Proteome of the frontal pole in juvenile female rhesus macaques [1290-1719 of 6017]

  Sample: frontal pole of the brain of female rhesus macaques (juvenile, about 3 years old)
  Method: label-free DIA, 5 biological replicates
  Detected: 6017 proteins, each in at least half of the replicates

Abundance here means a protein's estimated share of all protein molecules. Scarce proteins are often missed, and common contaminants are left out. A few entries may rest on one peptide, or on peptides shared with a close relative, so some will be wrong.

| gene or accession | name | abundance (ppm) | detected in |
| --- | --- | --- | --- |
| PCBD1 | Pterin-4-alpha-carbinolamine dehydratase | 62 | 5/5 |
| PSMB5 | Proteasome subunit beta | 62 | 5/5 |
| KHDRBS1 | KH domain-containing, RNA-binding, signal transduction-associated protein 1 | 62 | 5/5 |
| PRRT1 | Proline rich transmembrane protein 1 | 62 | 5/5 |
| GLRX5 | Glutaredoxin-related protein 5, mitochondrial | 62 | 5/5 |
| DYNC1LI2 | Dynein light intermediate chain | 62 | 5/5 |
| EGK_07498 | Endoplasmic reticulum resident protein 44 | 62 | 5/5 |
| PSMD1 | 26S proteasome non-ATPase regulatory subunit 1 | 61 | 5/5 |
| RABGGTA | Geranylgeranyl transferase type-2 subunit alpha | 61 | 5/5 |
| PGD | 6-phosphogluconate dehydrogenase, decarboxylating | 61 | 5/5 |
| MARK2 | Serine/threonine-protein kinase MARK2 | 61 | 5/5 |
| NDST1 | N-deacetylase and N-sulfotransferase 1 | 61 | 5/5 |
| CHGB | Secretogranin-1 | 61 | 5/5 |
| CROCC | Ciliary rootlet coiled-coil, rootletin | 61 | 5/5 |
| LRRC47 | Leucine-rich repeat-containing protein 47 | 61 | 5/5 |
| EGK_04412 | Kinesin motor domain-containing protein | 61 | 5/5 |
| A0A1D5RJ26 |  | 61 | 5/5 |
| TOM1 | Target of myb1 membrane trafficking protein | 60 | 5/5 |
| A0A1D5QMI0 |  | 60 | 5/5 |
| PLD3 | 5'-3' exonuclease PLD3 | 60 | 5/5 |
| GRK2 | G protein-coupled receptor kinase | 60 | 5/5 |
| EGK_11809 | Histidine-rich glycoprotein | 60 | 5/5 |
| STXBP5 | Syntaxin-binding protein 5 | 60 | 5/5 |
| KCTD16 | Potassium channel tetramerization domain containing 16 | 60 | 5/5 |
| EDF1 | Endothelial differentiation-related factor 1 | 60 | 5/5 |
| EXOC4 | Exocyst complex component Sec8 | 60 | 5/5 |
| A0A1D5RFW3 |  | 60 | 5/5 |
| COPS2 | COP9 signalosome complex subunit 2 | 60 | 5/5 |
| NOVA2 | NOVA alternative splicing regulator 2 | 60 | 5/5 |
| GGCT | Gamma-glutamylcyclotransferase | 60 | 5/5 |
| AKAP7 | A-kinase anchoring protein 7 | 60 | 5/5 |
| F6WA43 | Uncharacterized protein | 60 | 5/5 |
| HYOU1 | Hypoxia up-regulated protein 1 | 59 | 5/5 |
| PPP1R9B | Protein phosphatase 1 regulatory subunit 9B | 59 | 5/5 |
| EGK_20384 | Peptidyl-prolyl cis-trans isomerase D | 59 | 5/5 |
| A0A1D5R1D9 |  | 59 | 5/5 |
| CRK | Adapter molecule crk | 59 | 5/5 |
| MAPK10 | Stress-activated protein kinase JNK | 59 | 5/5 |
| NCAPG2 | Condensin-2 complex subunit G2 | 59 | 4/5 |
| EGK_01256 | 26S proteasome non-ATPase regulatory subunit 4 | 59 | 5/5 |
| F6T0Z6 |  | 59 | 5/5 |
| MYADM | Myeloid-associated differentiation marker | 59 | 5/5 |
| IQSEC1 | IQ motif and Sec7 domain ArfGEF 1 | 59 | 5/5 |
| MPC1 | Mitochondrial pyruvate carrier | 59 | 5/5 |
| RPL30 | Large ribosomal subunit protein eL30 | 58 | 5/5 |
| EGK_19921 | Sorbin and SH3 domain containing 1 | 58 | 5/5 |
| ATIC | Bifunctional purine biosynthesis protein ATIC | 58 | 5/5 |
| RAB8B | small monomeric GTPase | 58 | 5/5 |
| ELAVL1 | ELAV-like protein | 58 | 5/5 |
| F6QDA6 |  | 58 | 5/5 |
| ASAH1 | Acid ceramidase | 58 | 5/5 |
| DIRAS2 | DIRAS family GTPase 2 | 58 | 5/5 |
| A0A1D5RF74 |  | 58 | 5/5 |
| NARS1 | Asparagine--tRNA ligase, cytoplasmic | 58 | 5/5 |
| F6RW81 |  | 58 | 5/5 |
| EGK_09713 | Asparagine--tRNA ligase, cytoplasmic | 58 | 5/5 |
| EPS15L1 | Epidermal growth factor receptor substrate 15-like 1 | 58 | 5/5 |
| TP73 | Tumor protein p73 | 58 | 5/5 |
| VCL | Vinculin | 58 | 5/5 |
| SCAMP3 | Secretory carrier-associated membrane protein | 57 | 5/5 |
| GSK3B | Glycogen synthase kinase-3 beta | 57 | 5/5 |
| SUB1 | Activated RNA polymerase II transcriptional coactivator p15 | 57 | 5/5 |
| PSMD8 | 26S proteasome non-ATPase regulatory subunit 8 | 57 | 5/5 |
| A0A1D5Q0H4 |  | 57 | 5/5 |
| F6ZLR4 |  | 57 | 5/5 |
| A0A1D5R3E6 |  | 57 | 5/5 |
| AP1M1 | AP-1 complex subunit mu-1 | 57 | 5/5 |
| PPP1CB | Serine/threonine-protein phosphatase | 57 | 5/5 |
| COPS7A | COP9 signalosome complex subunit 7a | 57 | 5/5 |
| EGK_16083 | Heat shock 70 kDa protein 4L | 57 | 5/5 |
| S100B | Protein S100 | 57 | 5/5 |
| RPL8 | Large ribosomal subunit protein uL2 | 56 | 5/5 |
| ABLIM2 | Actin-binding LIM protein 2 | 56 | 5/5 |
| CDK5 | Cyclin-dependent kinase 5 | 56 | 5/5 |
| COA6 | Cytochrome c oxidase assembly factor 6 homolog | 56 | 5/5 |
| DENR | Density-regulated protein | 56 | 5/5 |
| PTGDS | Prostaglandin-H2 D-isomerase | 56 | 5/5 |
| DLG3 | Discs large MAGUK scaffold protein 3 | 56 | 5/5 |
| H9EQC8 |  | 56 | 5/5 |
| STOML3 | Stomatin like 3 | 56 | 5/5 |
| NEBL | LIM and SH3 domain protein 1 | 56 | 5/5 |
| FAM162A | Protein FAM162A | 56 | 5/5 |
| STK32C | non-specific serine/threonine protein kinase | 56 | 5/5 |
| NDRG3 | NDRG family member 3 | 56 | 5/5 |
| MTCH1 | Mitochondrial carrier homolog 1 | 56 | 5/5 |
| RPL3 | 60S ribosomal protein L3 | 56 | 5/5 |
| PSMB2 | Proteasome subunit beta | 55 | 5/5 |
| MCTS1 | Malignant T-cell-amplified sequence | 55 | 5/5 |
| ADAP1 | Arf-GAP with dual PH domain-containing protein 1 | 55 | 5/5 |
| DNAJB4 | DnaJ heat shock protein family (Hsp40) member B4 | 55 | 5/5 |
| GDAP1 | Ganglioside-induced differentiation-associated protein 1 | 55 | 5/5 |
| EGK_19091 | Carbonic anhydrase | 55 | 5/5 |
| EGK_12965 | AP-1 complex subunit gamma | 55 | 5/5 |
| SNRPD3 | Small nuclear ribonucleoprotein Sm D3 | 55 | 5/5 |
| PFDN5 | Prefoldin subunit 5 | 55 | 5/5 |
| GUCY1A2 | Guanylate cyclase soluble subunit alpha-2 | 55 | 5/5 |
| A0A1D5QGA7 |  | 55 | 5/5 |
| SNX1 | Sorting nexin-1 | 55 | 5/5 |
| C14H11orf68 | Basophilic leukemia-expressed protein Bles03 | 55 | 5/5 |
| PFDN1 | Prefoldin subunit 1 | 54 | 5/5 |
| H9ET67 |  | 54 | 5/5 |
| EGK_11536 | ADP-ribosylation factor | 54 | 5/5 |
| COPS5 | COP9 signalosome complex subunit 5 | 54 | 5/5 |
| NIT1 | Deaminated glutathione amidase | 54 | 5/5 |
| PPP2R5E | Serine/threonine-protein phosphatase 2A 56 kDa regulatory subunit | 54 | 5/5 |
| DTNA | Dystrobrevin | 54 | 5/5 |
| YJEFN3 | NADH dehydrogenase [ubiquinone] 1 alpha subcomplex subunit 13 | 54 | 5/5 |
| AKAP12 | A-kinase anchor protein 12 isoform 1 | 54 | 5/5 |
| F7HLH9 |  | 54 | 5/5 |
| H9FN79 |  | 54 | 5/5 |
| ANXA11 | Annexin | 54 | 5/5 |
| RAP1GAP2 | RAP1 GTPase activating protein 2 | 54 | 5/5 |
| MAT2B | Methionine adenosyltransferase 2 subunit beta | 54 | 5/5 |
| EGK_16746 | Protein kinase domain-containing protein | 54 | 5/5 |
| NLGN3 | Neuroligin 3 | 54 | 5/5 |
| A0A1D5RAV0 |  | 54 | 5/5 |
| VARS1 | Valine--tRNA ligase | 54 | 5/5 |
| AVL9 | AVL9 cell migration associated | 54 | 5/5 |
| KCNA1 | Potassium voltage-gated channel subfamily A member 1 | 54 | 5/5 |
| NQO1 | NAD(P)H dehydrogenase [quinone] 1 | 54 | 5/5 |
| DNAJB1 | DnaJ heat shock protein family (Hsp40) member B1 | 54 | 5/5 |
| F6S3E9 |  | 54 | 5/5 |
| F6QED1 |  | 54 | 5/5 |
| CSNK2B | Casein kinase II subunit beta | 54 | 5/5 |
| CST3 | Cystatin-C | 54 | 5/5 |
| AHRR | Programmed cell death protein 6 | 53 | 5/5 |
| WARS1 | Solute carrier family 25 member 47 | 53 | 5/5 |
| EGK_18602 | FHA domain-containing protein | 53 | 5/5 |
| F7ESV5 |  | 53 | 5/5 |
| NRN1 | Neuritin 1 | 53 | 5/5 |
| CHCHD6 | Coiled-coil-helix-coiled-coil-helix domain containing 6 | 53 | 5/5 |
| ZFYVE26 | Zinc finger FYVE domain-containing protein 26 | 53 | 5/5 |
| FDPS | Farnesyl pyrophosphate synthase | 53 | 5/5 |
| DNPEP | Aspartyl aminopeptidase | 53 | 5/5 |
| PPFIA2 | PTPRF interacting protein alpha 2 | 53 | 5/5 |
| ERC1 | ELKS/RAB6-interacting/CAST family member 1 | 53 | 5/5 |
| NDEL1 | Nuclear distribution protein nudE-like 1 | 53 | 5/5 |
| MRRF | Ribosome-recycling factor, mitochondrial | 53 | 5/5 |
| EPM2AIP1 | EPM2A interacting protein 1 | 53 | 5/5 |
| A0A1D5Q2L0 |  | 53 | 5/5 |
| GRHPR | Glyoxylate reductase/hydroxypyruvate reductase | 53 | 5/5 |
| COMT | Catechol O-methyltransferase | 53 | 5/5 |
| ACADSB | Short/branched chain specific acyl-CoA dehydrogenase, mitochondrial | 52 | 5/5 |
| WDR37 | WD repeat-containing protein 37 | 52 | 5/5 |
| F6STY8 |  | 52 | 5/5 |
| DDOST | Dolichyl-diphosphooligosaccharide--protein glycosyltransferase 48 kDa subunit | 52 | 5/5 |
| COX1 | Cytochrome c oxidase subunit 1 | 52 | 5/5 |
| DMAC2L | ATP synthase subunit s, mitochondrial | 52 | 5/5 |
| CRIP1 | Cysteine-rich protein 1 | 52 | 5/5 |
| CLIP2 | CAP-Gly domain containing linker protein 2 | 52 | 5/5 |
| SHANK3 | SH3 and multiple ankyrin repeat domains protein 3 | 52 | 5/5 |
| A0A1D5Q490 |  | 52 | 5/5 |
| ATP6AP2 | Renin receptor | 52 | 5/5 |
| F7FQV9 |  | 52 | 5/5 |
| NAXD | ATP-dependent (S)-NAD(P)H-hydrate dehydratase | 52 | 5/5 |
| ENOPH1 | Enolase-phosphatase E1 | 52 | 5/5 |
| HSD17B4 | Peroxisomal multifunctional enzyme type 2 | 52 | 5/5 |
| PDE1A | Phosphodiesterase | 51 | 5/5 |
| TXNL1 | Thioredoxin-like protein 1 | 51 | 5/5 |
| SLC25A46 | Mitochondrial outer membrane protein SLC25A46 | 51 | 5/5 |
| AGAP2 | Arf-GAP with GTPase, ANK repeat and PH domain-containing protein 2 | 51 | 5/5 |
| G3BP2 | Ras GTPase-activating protein-binding protein 2 | 51 | 5/5 |
| MFF | Mitochondrial fission factor | 51 | 5/5 |
| GSTT1 | glutathione transferase | 51 | 5/5 |
| PSIP1 | PC4 and SFRS1-interacting protein | 51 | 5/5 |
| UBE2O | (E3-independent) E2 ubiquitin-conjugating enzyme | 51 | 5/5 |
| H9FU37 |  | 51 | 5/5 |
| EGK_06529 | Tripeptidyl-peptidase 1 | 51 | 5/5 |
| NCS1 | Neuronal calcium sensor 1 | 51 | 5/5 |
| MYLK | Myosin light chain kinase, smooth muscle | 51 | 5/5 |
| RPL6 | 60S ribosomal protein L6 | 51 | 5/5 |
| PPME1 | Protein phosphatase methylesterase 1 | 51 | 5/5 |
| MTPN | Myotrophin | 50 | 5/5 |
| PKP4 | Plakophilin-4 isoform a | 50 | 5/5 |
| ARHGAP32 | Rho GTPase-activating protein 32 | 50 | 5/5 |
| MBLAC2 | Acyl-coenzyme A thioesterase MBLAC2 | 50 | 5/5 |
| A0A1D5QXN2 |  | 50 | 5/5 |
| A0A1D5QY71 |  | 50 | 5/5 |
| UBXN6 | UBX domain-containing protein 6 | 50 | 5/5 |
| AGAP1 | Arf-GAP with GTPase, ANK repeat and PH domain-containing protein 1 | 50 | 5/5 |
| SND1 | Staphylococcal nuclease domain-containing protein | 50 | 5/5 |
| TMEM205 | Transmembrane protein 205 | 50 | 5/5 |
| EGK_19771 | DUF4605 domain-containing protein | 50 | 5/5 |
| KIF21A | Kinesin-like protein KIF21A | 50 | 5/5 |
| ITSN1 | Intersectin-1 | 50 | 5/5 |
| RAB3GAP2 | RAB3 GTPase activating non-catalytic protein subunit 2 | 50 | 5/5 |
| CUL3 | Cullin-3 | 50 | 5/5 |
| A0A1D5R0F8 |  | 50 | 5/5 |
| LOC706480 | Nucleosome assembly protein 1-like 1 | 50 | 5/5 |
| CORO1C | Coronin | 50 | 5/5 |
| WASF3 | Wiskott-Aldrich syndrome protein family member | 49 | 5/5 |
| PAK3 | Serine/threonine-protein kinase PAK 3 | 49 | 5/5 |
| TOMM40 | Mitochondrial import receptor subunit TOM40 homolog | 49 | 5/5 |
| PHACTR1 | Phosphatase and actin regulator | 49 | 5/5 |
| ATP9A | Phospholipid-transporting ATPase | 49 | 5/5 |
| LETM1 | Mitochondrial proton/calcium exchanger protein | 49 | 5/5 |
| MYO18A | Unconventional myosin-XVIIIa | 49 | 5/5 |
| A0A1D5QJB5 |  | 49 | 5/5 |
| SLC6A8 | Transporter | 49 | 5/5 |
| HIBCH | 3-hydroxyisobutyryl-CoA hydrolase | 49 | 5/5 |
| F6RXP9 |  | 49 | 5/5 |
| TRIM28 | Transcription intermediary factor 1-beta | 49 | 5/5 |
| A0A1D5RJF7 |  | 49 | 5/5 |
| F6W0F3 | Large ribosomal subunit protein eL34 | 49 | 5/5 |
| PDE1B | Phosphodiesterase | 49 | 5/5 |
| ACADVL | Very long-chain specific acyl-CoA dehydrogenase, mitochondrial | 48 | 5/5 |
| LOC702125 | AAA+ ATPase domain-containing protein | 48 | 5/5 |
| RAB22A | RAB22A, member RAS onco family | 48 | 5/5 |
| EGK_12957 | Peptidase S1 domain-containing protein | 48 | 5/5 |
| STXBP2 | Syntaxin binding protein 2 | 48 | 5/5 |
| CHMP4A | Transmembrane 9 superfamily member | 48 | 5/5 |
| KIF1A | plus-end-directed kinesin ATPase | 48 | 5/5 |
| ANK3 | Ankyrin 3 | 48 | 5/5 |
| SMAP2 | Small ArfGAP2 | 48 | 5/5 |
| H9EQM5 |  | 48 | 5/5 |
| LAMB2 | Laminin subunit beta-2 | 48 | 5/5 |
| SHISA4 | Shisa family member 4 | 48 | 5/5 |
| COPS3 | COP9 signalosome complex subunit 3 | 48 | 5/5 |
| EGK_18575 | Eukaryotic translation initiation factor 5 | 48 | 5/5 |
| SYPL1 | Synaptophysin like 1 | 48 | 5/5 |
| FMN2 | Formin-2 | 48 | 5/5 |
| CAMKK2 | calcium/calmodulin-dependent protein kinase | 47 | 5/5 |
| HAPLN4 | Hyaluronan and proteoglycan link protein 4 | 47 | 5/5 |
| A0A1D5QUE6 |  | 47 | 5/5 |
| CCK | Cholecystokinin preproprotein | 47 | 5/5 |
| SNPH | Syntaphilin | 47 | 5/5 |
| CDIP1 | Cell death-inducing p53-target protein 1 | 47 | 5/5 |
| USP9X | ubiquitinyl hydrolase 1 | 47 | 5/5 |
| CELF2 | CUGBP Elav-like family member 2 | 47 | 5/5 |
| A0A1D5R4W6 |  | 47 | 5/5 |
| RAB6B | Ras-related protein Rab-6B | 47 | 5/5 |
| A0A1D5Q0R1 |  | 47 | 5/5 |
| EGK_20887 | Lysosome-associated membrane glycoprotein 2 | 47 | 5/5 |
| EPRS | Bifunctional glutamate/proline--tRNA ligase | 47 | 5/5 |
| DCTN4 | Dynactin subunit 4 | 47 | 5/5 |
| ADAM23 | ADAM metallopeptidase domain 23 | 47 | 5/5 |
| NECTIN1 | Nectin-1 | 47 | 5/5 |
| EGK_12517 | Serine/threonine-protein phosphatase CPPED1 | 47 | 5/5 |
| EGK_15643 | Phosphopentomutase | 47 | 5/5 |
| TSN | Translin | 46 | 5/5 |
| C12orf53 | PILR alpha associated neural protein | 46 | 5/5 |
| PTPRA | Receptor-type tyrosine-protein phosphatase alpha | 46 | 5/5 |
| F7H6A2 |  | 46 | 5/5 |
| STUB1 | E3 ubiquitin-protein ligase CHIP | 46 | 5/5 |
| EGK_18323 | Enhancer of rudimentary homolog | 46 | 5/5 |
| SORBS2 | Sorbin and SH3 domain containing 2 | 46 | 5/5 |
| F6TG20 |  | 46 | 5/5 |
| RPL26L1 | 60S ribosomal protein L26-like 1 | 46 | 5/5 |
| MAP6D1 | MAP6 domain-containing protein 1 | 46 | 5/5 |
| PTPRD | Receptor-type tyrosine-protein phosphatase delta | 46 | 5/5 |
| GSPT1 | Eukaryotic peptide chain release factor GTP-binding subunit ERF3A isoform 1 | 46 | 5/5 |
| EGK_15318 | mitogen-activated protein kinase kinase kinase | 46 | 5/5 |
| AJM1 | Apical junction component 1 homolog | 46 | 5/5 |
| EGK_10092 | Intercellular adhesion molecule 5 | 46 | 5/5 |
| DPP10 | Dipeptidyl peptidase like 10 | 46 | 5/5 |
| MTX2 | Metaxin-2 | 46 | 5/5 |
| A0A1D5RFG9 |  | 46 | 5/5 |
| APOA2 | Apolipoprotein A-II | 45 | 5/5 |
| BDH1 | D-beta-hydroxybutyrate dehydrogenase, mitochondrial | 45 | 5/5 |
| PPIF | Peptidyl-prolyl cis-trans isomerase | 45 | 5/5 |
| FGF12 | Fibroblast growth factor | 45 | 5/5 |
| ACOT9 | Acyl-CoA thioesterase 9 | 45 | 5/5 |
| A0A1D5R194 |  | 45 | 5/5 |
| PCCB | Propionyl-CoA carboxylase beta chain, mitochondrial | 45 | 5/5 |
| NDUFAF3 | NADH dehydrogenase [ubiquinone] 1 alpha subcomplex assembly factor 3 | 45 | 5/5 |
| A0A1D5QB80 |  | 45 | 5/5 |
| TECR | Very-long-chain enoyl-CoA reductase | 45 | 5/5 |
| A0A1D5QY25 |  | 45 | 5/5 |
| F6Z628 |  | 45 | 5/5 |
| CAND2 | Cullin-associated NEDD8-dissociated protein 2 isoform 1 | 45 | 5/5 |
| PIP4K2C | Phosphatidylinositol 5-phosphate 4-kinase type-2 gamma | 45 | 5/5 |
| GRIA4 | Glutamate receptor | 45 | 5/5 |
| AMPD2 | AMP deaminase | 45 | 5/5 |
| GAD1 | Glutamate decarboxylase 1 | 45 | 5/5 |
| SMAP1 | Succinate dehydrogenase complex assembly factor 4 | 45 | 5/5 |
| TPD52L2 | TPD52 like 2 | 44 | 5/5 |
| YARS1 | Tyrosine--tRNA ligase | 44 | 5/5 |
| PFDN2 | Prefoldin subunit 2 | 44 | 5/5 |
| KIAA1549L | KIAA1549 like | 44 | 5/5 |
| TSFM | Elongation factor Ts, mitochondrial | 44 | 5/5 |
| GPS1 | COP9 signalosome complex subunit 1 | 44 | 5/5 |
| MFSD4A | Major facilitator superfamily domain-containing protein 4A | 44 | 5/5 |
| KIF13B | Kinesin family member 13B | 44 | 5/5 |
| A0A1D5RD07 |  | 44 | 5/5 |
| EGK_16508 | Actin, cytoplasmic 1 | 44 | 5/5 |
| EGK_00034 | Huntingtin | 44 | 5/5 |
| AP3S1 | AP-3 complex subunit sigma-1 | 44 | 5/5 |
| F7H802 |  | 44 | 5/5 |
| EGK_08824 | Phosphoinositide phospholipase C | 44 | 5/5 |
| SPTBN4 | Spectrin beta chain, brain 3 isoform sigma5 | 44 | 5/5 |
| SACM1L | Phosphatidylinositol-3-phosphatase SAC1 | 44 | 5/5 |
| CAMK1D | calcium/calmodulin-dependent protein kinase | 44 | 5/5 |
| LOC706634 | glutathione transferase | 44 | 5/5 |
| B5AP88 | GAT3 | 44 | 5/5 |
| SNRPB | Small nuclear ribonucleoprotein-associated protein | 44 | 5/5 |
| RUVBL2 | RuvB-like helicase | 44 | 5/5 |
| LOC717595 | Metaxin-1 | 44 | 5/5 |
| SLK | non-specific serine/threonine protein kinase | 44 | 5/5 |
| COPA | Coatomer subunit alpha | 44 | 5/5 |
| Mamu-B | MHC class I antigen | 43 | 5/5 |
| F7GJL7 |  | 43 | 5/5 |
| GDAP1L1 | Ganglioside induced differentiation associated protein 1 like 1 | 43 | 5/5 |
| ARL6IP1 | ARL6 interacting reticulophagy regulator 1 | 43 | 5/5 |
| SRP9 | Signal recognition particle 9 kDa protein | 43 | 5/5 |
| DCLK2 | Serine/threonine-protein kinase DCLK2 | 43 | 5/5 |
| HDGFL3 | HDGF like 3 | 43 | 5/5 |
| SNX27 | Sorting nexin-27 | 43 | 5/5 |
| F7GBC7 |  | 43 | 5/5 |
| FARP1 | FERM, ARHGEF and pleckstrin domain-containing protein 1 | 43 | 5/5 |
| NIT2 | Omega-amidase NIT2 | 43 | 5/5 |
| ND1 | NADH-ubiquinone oxidoreductase chain 1 | 43 | 5/5 |
| ARL2 | ADP-ribosylation factor-like protein 2 | 43 | 5/5 |
| ACAA2 | 3-ketoacyl-CoA thiolase, mitochondrial | 43 | 5/5 |
| PSMD14 | 26S proteasome non-ATPase regulatory subunit 14 | 43 | 5/5 |
| KIAA0513 | KIAA0513 | 43 | 5/5 |
| SEC24C | SEC24 homolog C, COPII coat complex component | 43 | 5/5 |
| MMUT | Methylmalonyl-CoA mutase, mitochondrial | 43 | 5/5 |
| A0A1D5Q8V1 |  | 43 | 5/5 |
| PRPSAP2 | Phosphoribosyl pyrophosphate synthase-associated protein 2 | 43 | 5/5 |
| DMWD | DM1 locus, WD repeat containing | 43 | 5/5 |
| ACTR1B | Actin related protein 1B | 43 | 5/5 |
| PPM1A | Protein phosphatase 1A | 42 | 5/5 |
| GRIA3 | Glutamate receptor | 42 | 5/5 |
| CTNND2 | Catenin delta-2 | 42 | 5/5 |
| C1H1orf21 | Chromosome 1 C1orf21 homolog | 42 | 5/5 |
| SLC39A3 | DIRAS family GTPase 1 | 42 | 5/5 |
| A0A1D5Q4G7 |  | 42 | 5/5 |
| PFKL | ATP-dependent 6-phosphofructokinase | 42 | 5/5 |
| FXR1 | RNA-binding protein FXR1 | 42 | 5/5 |
| NRXN3 | Neurexin-3 | 42 | 5/5 |
| EIF2S1 | Eukaryotic translation initiation factor 2 subunit 1 | 42 | 5/5 |
| IPO7 | Importin 7 | 42 | 5/5 |
| UBE2I | Ubiquitin conjugating enzyme E2 I | 42 | 5/5 |
| GSS | Glutathione synthetase | 42 | 5/5 |
| DTD1 | D-aminoacyl-tRNA deacylase | 42 | 5/5 |
| SLC16A7 | Monocarboxylate transporter 2 | 42 | 5/5 |
| EGK_14006 | Armadillo repeat-containing protein 10 | 42 | 5/5 |
| FGA | Fibrinogen alpha chain | 42 | 5/5 |
| GNAI3 | G protein subunit alpha i3 | 42 | 5/5 |
| A0A1D5R483 |  | 42 | 5/5 |
| A0A1D5QUG8 |  | 42 | 5/5 |
| F6QAL8 |  | 42 | 5/5 |
| CASK | Peripheral plasma membrane protein CASK | 42 | 5/5 |
| A0A1D5R1F6 |  | 42 | 5/5 |
| SLC44A1 | Choline transporter-like protein | 42 | 5/5 |
| BANF1 | Barrier-to-autointegration factor | 42 | 5/5 |
| CACNB4 | Calcium voltage-gated channel auxiliary subunit beta 4 | 42 | 5/5 |
| FAHD1 | Oxaloacetate tautomerase FAHD1, mitochondrial | 42 | 5/5 |
| A0A1D5Q8T7 |  | 42 | 5/5 |
| HN1 | HN1 | 42 | 5/5 |
| A0A1D5QNX0 | Small ribosomal subunit protein eS17 | 42 | 5/5 |
| NMRAL1 | NmrA-like family domain-containing protein 1 | 42 | 5/5 |
| EGK_02112 | Guanine nucleotide-binding protein subunit gamma | 42 | 5/5 |
| SDR39U1 | Epimerase family protein SDR39U1 | 42 | 5/5 |
| TST | Sulfurtransferase | 41 | 5/5 |
| PRMT5 | Protein arginine N-methyltransferase 5 | 41 | 5/5 |
| FN3K | protein-ribulosamine 3-kinase | 41 | 5/5 |
| TXNRD2 | thioredoxin-disulfide reductase (NADPH) | 41 | 5/5 |
| RAB21 | Ras-related protein Rab-21 | 41 | 5/5 |
| A0A1D5QR26 |  | 41 | 5/5 |
| EI24 | EI24 autophagy associated transmembrane protein | 41 | 5/5 |
| TMX3 | Protein disulfide-isomerase TMX3 | 41 | 5/5 |
| HARS2 | histidine--tRNA ligase | 41 | 5/5 |
| PNPO | Pyridoxine-5'-phosphate oxidase | 41 | 5/5 |
| PDAP1 | PDGFA associated protein 1 | 41 | 5/5 |
| RPL32 | Ribosomal protein L32 | 41 | 5/5 |
| CACNG3 | Voltage-dependent calcium channel gamma-3 subunit | 41 | 5/5 |
| SRSF6 | Serine and arginine rich splicing factor 6 | 40 | 5/5 |
| BCR | Breakpoint cluster region protein isoform 1 | 40 | 5/5 |
| MADD | MAP kinase-activating death domain protein | 40 | 5/5 |
| F6WLR7 |  | 40 | 5/5 |
| EGK_05023 | EARP and GARP complex-interacting protein 1 | 40 | 5/5 |
| PCYT2 | ethanolamine-phosphate cytidylyltransferase | 40 | 5/5 |
| SPINLW1 | Eppin | 40 | 4/5 |
| LMO7 | LIM domain 7 | 40 | 5/5 |
| APEH | Acylamino-acid-releasing enzyme | 40 | 5/5 |
| LRRC59 | Leucine-rich repeat-containing protein 59 | 40 | 5/5 |
| F6QDD2 |  | 40 | 5/5 |
| ADGRL1 | Adhesion G protein-coupled receptor L1 | 40 | 5/5 |
| TMED10 | Transmembrane emp24 domain-containing protein 10 | 40 | 5/5 |
| HP1BP3 | Heterochromatin protein 1-binding protein 3 | 40 | 5/5 |
| RTCB | RNA-splicing ligase RtcB homolog | 40 | 5/5 |
| MARS1 | Methionine--tRNA ligase, cytoplasmic | 40 | 5/5 |
| A0A1D5QRK1 |  | 40 | 5/5 |
| NTRK2 | Tyrosine-protein kinase receptor | 40 | 5/5 |
| IARS | Isoleucine--tRNA ligase, cytoplasmic | 40 | 5/5 |
| CCS | Copper chaperone for superoxide dismutase | 40 | 4/5 |
| ECH1 | Delta(3,5)-Delta(2,4)-dienoyl-CoA isomerase, mitochondrial | 40 | 5/5 |
| A0A1D5Q1D2 |  | 40 | 5/5 |
| MACF1 | Microtubule actin crosslinking factor 1 | 39 | 5/5 |
| G6PD | Glucose-6-phosphate 1-dehydrogenase | 39 | 5/5 |
| TBCD | Tubulin-specific chaperone D | 39 | 5/5 |
| WIPI2 | WD repeat domain phosphoinositide-interacting protein 2 | 39 | 5/5 |
| F7CSP8 |  | 39 | 5/5 |
| CLIP1 | CAP-Gly domain-containing linker protein 1 isoform a | 39 | 5/5 |
| F6S2N2 |  | 39 | 5/5 |
| ADSS2 | Adenylosuccinate synthetase isozyme 2 | 39 | 5/5 |
| ETFDH | Electron transfer flavoprotein-ubiquinone oxidoreductase | 39 | 5/5 |
| OVGP1 | Methylosome protein WDR77 | 39 | 5/5 |
| DAZAP1 | Cold-inducible RNA-binding protein | 39 | 5/5 |
| AIP | peptidylprolyl isomerase | 39 | 5/5 |
| HSDL2 | Hydroxysteroid dehydrogenase-like protein 2 | 39 | 5/5 |
| BSCL2 | Seipin | 39 | 5/5 |
| GGT7 | Glutathione hydrolase | 39 | 5/5 |
| PSMD3 | 26S proteasome non-ATPase regulatory subunit 3 | 39 | 5/5 |
| GPX1 | Glutathione peroxidase | 39 | 5/5 |
| PNPLA8 | Calcium-independent phospholipase A2-gamma | 39 | 5/5 |
| A0A1D5RB13 |  | 39 | 5/5 |
| PA2G4 | Proliferation-associated protein 2G4 | 39 | 5/5 |
| GABRG2 | Gamma-aminobutyric acid receptor subunit gamma-2 | 39 | 5/5 |
| LCMT1 | Leucine carboxyl methyltransferase 1 | 39 | 5/5 |
| RAB10 | small monomeric GTPase | 39 | 5/5 |
| F7HGE0 |  | 38 | 5/5 |
| F7H4L0 |  | 38 | 5/5 |
| A0A1D5R9A4 |  | 38 | 5/5 |
| CAB39 | Calcium-binding protein 39 | 38 | 5/5 |
| NECAB2 | N-terminal EF-hand calcium-binding protein 2 | 38 | 5/5 |
| ARPP19 | cAMP-regulated phosphoprotein 19 | 38 | 5/5 |
| USO1 | General vesicular transport factor p115 | 38 | 5/5 |
| SEC23B | Protein transport protein SEC23 | 38 | 5/5 |
| S100A16 | Protein S100 | 38 | 5/5 |
| F7C7P2 |  | 38 | 5/5 |
| FAM82A2 | Regulator of microtubule dynamics protein 3 | 38 | 5/5 |
| PSMC6 | 26S proteasome regulatory subunit 10B | 38 | 5/5 |
| HTRA2 | Serine protease HTRA2, mitochondrial | 38 | 5/5 |
| CIT | Citron Rho-interacting kinase | 38 | 5/5 |
| ESYT1 | Extended synaptotagmin-1 | 38 | 5/5 |
| PPFIBP2 | PPFIA binding protein 2 | 38 | 5/5 |
| PSMD6 | 26S proteasome non-ATPase regulatory subunit 6 | 38 | 5/5 |
| ARHGAP44 | Rho GTPase-activating protein 44 | 38 | 5/5 |